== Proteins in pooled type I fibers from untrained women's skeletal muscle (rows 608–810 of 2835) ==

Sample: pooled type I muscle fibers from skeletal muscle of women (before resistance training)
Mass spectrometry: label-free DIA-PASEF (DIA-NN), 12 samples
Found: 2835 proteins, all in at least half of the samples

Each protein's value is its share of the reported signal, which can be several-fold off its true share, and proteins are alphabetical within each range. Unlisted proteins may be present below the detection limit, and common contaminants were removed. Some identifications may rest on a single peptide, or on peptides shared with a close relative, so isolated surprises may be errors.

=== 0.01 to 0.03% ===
A2M [P01023]; ABLIM2 [Q6H8Q1]; ACADSB [P45954]; ACTC1 [P68032]; ACY1 [Q03154]; ADH5 [P11766]; ADIPOQ [Q15848]; AHSG [P02765]; AIMP2 [Q13155]; AK2 [P54819]; AKR1C2 [P52895]; AKR7A2 [O43488]; ALDH1B1 [P30837]; ALDH1L1 [O75891]; APOA2 [P02652]; APOH [P02749]; ATP1B1 [P05026]; ATP5F1D [P30049].
BZW2 [Q9Y6E2]; C11orf54 [Q9H0W9]; CAB39 [Q9Y376]; CACNA1S [Q13698]; CANX [P27824]; CAPN2 [P17655]; CAVIN1 [Q6NZI2]; CCT3 [P49368]; CCT5 [P48643]; CCT7 [Q99832]; CCT8 [P50990]; CDC42 [P60953]; CDH13 [P55290]; CLTC [Q00610]; COL4A2 [P08572]; COPS2 [P61201]; COPS3 [Q9UNS2]; COPS4 [Q9BT78].
COPS5 [Q92905]; COPS7A [Q9UBW8]; COQ10A [Q96MF6]; COQ6 [Q9Y2Z9]; CORO6 [Q6QEF8]; CPT1B [Q92523]; CUL3 [Q13618]; CUTA [O60888]; CUTC [Q9NTM9]; DDOST [P39656]; DDX3Y [O15523]; DHRS7 [Q9Y394]; DNPEP [Q9ULA0]; DPYSL2 [Q16555]; DUSP29 [Q68J44]; DYNC1H1 [Q14204]; EARS2 [Q5JPH6]; ECHDC3 [Q96DC8].
ECPAS [Q5VYK3]; EIF1 [P41567]; EIF2S3 [P41091]; EIF3K [Q9UBQ5]; EIF3L [Q9Y262]; EIF5 [P55010]; EIF6 [P56537]; EPM2A [O95278]; ESYT2 [A0FGR8]; FECH [P22830]; FERMT2 [Q96AC1]; FIS1 [Q9Y3D6]; FSCN1 [Q16658]; FYCO1 [Q9BQS8]; GARS1 [P41250]; GC [P02774]; GGCT [O75223]; GIGYF2 [Q6Y7W6].
GNAI2 [P04899]; GOLGA4 [Q13439]; GPT [P24298]; GPX4 [P36969]; H2AC4 [P04908]; HBG1 [P69891]; HDGF [P51858]; HMGB1 [P09429]; HNRNPM [P52272]; HSD17B12 [Q53GQ0]; HSP90B1 [P14625]; IBA57 [Q5T440]; IDH3B [O43837]; IDH3G [P51553]; IDI1 [Q13907]; IGKV3-7 [A0A075B6H7]; ILVBL [A1L0T0]; ISOC2 [Q96AB3].
KNG1 [P01042]; KPNA3 [O00505]; KPNB1 [Q14974]; LAMB1 [P07942]; LAMB2 [P55268]; LIMS1 [P48059]; LMAN1 [P49257]; LMLN [Q96KR4]; LONP1 [P36776]; LSS [P48449]; LYRM7 [Q5U5X0]; MAOB [P27338]; MAP2K6 [P52564]; MCTS1 [Q9ULC4]; ME1 [P48163]; ME2 [P23368]; MPC2 [O95563]; MPST [P25325].
MT-ND2 [P03891]; MUSTN1 [Q8IVN3]; MYBPH [Q13203]; MYH1 [P12882]; MYH9 [P35579]; MYL12B [O14950]; NACA [E9PAV3]; NAPA [P54920]; NARS1 [O43776]; NDUFA1 [O15239]; NDUFA11 [Q86Y39]; NDUFC1 [O43677]; NID2 [Q14112]; NPM1 [P06748]; OLA1 [Q9NTK5]; OPA1 [O60313]; PCCA [P05165]; PCCB [P05166].
PCYOX1 [Q9UHG3]; PCYT2 [Q99447]; PDIA3 [P30101]; PDIA4 [P13667]; PGAM1 [P18669]; PGP [A6NDG6]; PGRMC2 [O15173]; PHAX [Q9H814]; PHKA1 [P46020]; PHKG1 [Q16816]; PLCD4 [Q9BRC7]; PLIN4 [Q96Q06]; PNPO [Q9NVS9]; POTEI [P0CG38]; PPIB [P23284]; PPP3CB [P16298]; PPP5C [P53041]; PRKAB2 [O43741].
PRXL2A [Q9BRX8]; PSMA4 [P25789]; PSMB2 [P49721]; PSMB5 [P28074]; PSMB6 [P28072]; PSMC3 [P17980]; PSMD13 [Q9UNM6]; PSMD4 [P55036]; PSMD8 [P48556]; PTBP1 [P26599]; PTGES2 [Q9H7Z7]; PTGES3 [Q15185]; PTPA [Q15257]; QARS1 [P47897]; RACK1 [P63244]; RBKS [Q9H477]; RHOA [P61586]; RPN1 [P04843].
RPS21 [P63220]; RPS28 [P62857]; RTCA [O00442]; S100A10 [P60903]; S100A8 [P05109]; SAR1A [Q9NR31]; SERPINB1 [P30740]; SERPINC1 [P01008]; SGCG [Q13326]; SIRT5 [Q9NXA8]; SLC25A6 [P12236]; SLMAP [Q14BN4]; SMTNL2 [Q2TAL5]; SNTA1 [Q13424]; SNTB2 [Q13425]; SORBS1 [Q9BX66]; SRPK2 [P78362]; STRAP [Q9Y3F4].
SUN2 [Q9UH99]; SYNCRIP [O60506]; SYNPO2L [Q9H987]; TMEM11 [P17152]; TMEM143 [Q96AN5]; TMX4 [Q9H1E5]; TNNC2 [P02585]; TOLLIP [Q9H0E2]; TOMM70 [O94826]; TPP2 [P29144]; TPSB2 [P20231]; TTR [P02766]; TWF2 [Q6IBS0]; UBAP2 [Q5T6F2]; UBE2B [P63146]; UBE2G1 [P62253]; UBE2V2 [Q15819]; UBXN1 [Q04323].
USP14 [P54578]; USP15 [Q9Y4E8]; VCL [P18206]; XPNPEP1 [Q9NQW7]; YWHAB [P31946].